Cer 17:1;O2/24:0

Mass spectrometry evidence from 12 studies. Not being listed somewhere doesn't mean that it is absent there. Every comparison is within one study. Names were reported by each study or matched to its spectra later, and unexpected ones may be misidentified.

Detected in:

- blood plasma (Mus musculus); 3 studies
- ear skin (Mus musculus); 2 studies
- whole body (Haemonchus contortus); 1 study
- blood plasma (Homo sapiens); 1 study
- U2OS cells (Homo sapiens); 1 study
- heart (Mus musculus); 1 study
- heart ventricle (Mus musculus); 1 study
- CD8+ T cells (Mus musculus); 1 study
- bone marrow-derived macrophages (Mus musculus); 1 study

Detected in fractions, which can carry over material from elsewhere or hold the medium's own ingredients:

- skeletal muscle, mitochondria (Homo sapiens); 1 study
- kidney cortex, mitochondria (Rattus norvegicus); 1 study

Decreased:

- alkylglycerol diet vs standard chow, in dilated cardiomyopathy, in blood plasma of 26-week-old female mice: 1.6× (n=7)
- alkylglycerol diet vs standard chow, in non-transgenic mice, in blood plasma of 26-week-old female mice: 1.6× (n=11)
- alkylglycerol diet vs standard chow, in dilated cardiomyopathy, in blood plasma of 26-week-old male mice: 2× (n=8)
- LPS plus IFNγ vs untreated, in bone marrow-derived macrophages from mice: 1.8× (n=4)
- Spade vs wild type at 10 weeks, in ear skin of mice at 10 weeks of age: 2.6× (n=3)